**Proteins co-purifying with pea chloroplast ribosomes stalled on short D1 nascent chains versus uS2c nascent chains**

Chloroplast ribosomes were stalled mid-translation in a cell-free translation system made from pea chloroplast stroma. The mRNAs were truncated and lacked a stop codon, and each encoded a Twin-Strep tag inside the growing protein, so the ribosome-nascent chain complexes could be pulled out on Strep-Tactin beads. Here the nascent chain was an early fragment (56 or 69 residues) of D1, the chloroplast-encoded multi-spanning reaction-centre protein of photosystem II. At this length its first transmembrane helix should still sit inside the ribosomal exit tunnel, which holds about 40 residues. The comparison is with ribosomes translating a fragment of the soluble ribosomal protein uS2c, so factors common to all translating ribosomes should cancel out.

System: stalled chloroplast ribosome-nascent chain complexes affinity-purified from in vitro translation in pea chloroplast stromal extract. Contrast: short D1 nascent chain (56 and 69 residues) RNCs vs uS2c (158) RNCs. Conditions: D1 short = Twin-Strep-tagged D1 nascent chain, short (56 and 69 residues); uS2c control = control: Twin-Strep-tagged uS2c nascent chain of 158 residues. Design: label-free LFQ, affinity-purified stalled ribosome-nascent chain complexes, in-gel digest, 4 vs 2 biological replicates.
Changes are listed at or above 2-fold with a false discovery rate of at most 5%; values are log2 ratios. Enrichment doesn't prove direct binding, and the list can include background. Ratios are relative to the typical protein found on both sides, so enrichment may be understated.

Of 135 proteins compared, 2 were enriched.

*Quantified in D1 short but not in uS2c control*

| gene or accession | protein | replicates detected |
| --- | --- | --- |
| Psat3g078160.3 | Potential Q43155-GLTB_SPIOL | 4/4 |
| Psat4g213560.1 | Potential Q9LJL3-PREP1_ARATH | 4/4 |

The D1 protein itself was picked up only with the D1 complexes, as expected for the nascent chain used as bait. Ferredoxin-dependent glutamate synthase and the presequence protease PREP1, which degrades cleaved transit peptides in chloroplasts and mitochondria, were also detected with short D1 complexes but not in the uS2c control. Proteins are named after their closest homologues in other plant species, and not being detected in the control may reflect low abundance rather than true exclusivity. The four short-D1 samples are two preparations each of the 56- and 69-residue chains, compared against two uS2c preparations.